## Kif2b – Kinesin-like protein KIF2B, Mus musculus

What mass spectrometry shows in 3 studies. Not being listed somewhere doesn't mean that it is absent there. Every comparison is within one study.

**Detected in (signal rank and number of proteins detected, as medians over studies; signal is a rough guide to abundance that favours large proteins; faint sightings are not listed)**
- testis  no. 3800 of 6800 (2 studies, 3600 to 4000)

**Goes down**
- testes of adult mice; Mov10l1 conditional knockout vs littermate control: quantified only in Control (n=5)
- testis of six-week-old male C57 mice; NHWD870 (4 mg/kg, 3 weeks) vs untreated: 1.6x (n=3)